**Gallus gallus PROSC, Pyridoxal phosphate homeostasis protein**

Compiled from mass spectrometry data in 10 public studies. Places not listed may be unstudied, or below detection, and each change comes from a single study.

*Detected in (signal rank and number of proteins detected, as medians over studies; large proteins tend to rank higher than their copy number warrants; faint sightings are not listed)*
• liver | #690 of 3300 (2 studies, 370 to 1000)
• brain | #1000 of 6300 (1 study)
• breast muscle | #490 of 1300 (1 study)
• DT40 cells | #1600 of 5100 (2 studies, 1100 to 2200)
• bursa of Fabricius (Gallus gallus with Reticuloendotheliosis virus) | #2000 of 5600 (1 study)
• midbrain | #2500 of 5800 (1 study)
• chondrogenic micromass culture | #2900 of 5900 (1 study)

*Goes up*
• chondrogenic micromass cultures from chicken embryonic limb bud chondroprogenitor cells; day 15 vs day 1 of chondrogenic culture: 2.7-fold (n=3)
• chondrogenic micromass cultures from chicken embryonic limb bud chondroprogenitor cells; day 6 vs day 1 of chondrogenic culture: 2.2-fold (n=3)

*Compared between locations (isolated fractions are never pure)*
• Gallus gallus embryo cells; migrasomes (collagen) vs cell body: 1.9-fold lower (n=3)
• Gallus gallus embryo cells; migrasomes (trypsin) vs cell body: 1.7-fold lower (n=2)